# ICOSLG, Ig-like domain-containing protein in Equus caballus [A0A9L0TUF8]

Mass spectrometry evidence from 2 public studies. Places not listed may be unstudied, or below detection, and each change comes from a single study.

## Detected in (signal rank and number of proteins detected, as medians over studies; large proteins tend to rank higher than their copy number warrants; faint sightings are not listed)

* blood serum  no. 64 of 110 (1 study)
* common digital extensor tendon  no. 2500 of 3800 (1 study)
* superficial digital flexor tendon  no. 3000 of 4600 (1 study)

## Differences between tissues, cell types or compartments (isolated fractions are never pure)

* superficial digital flexor tendon vs common digital extensor tendon — Equus caballus — 1.7x lower (n=19)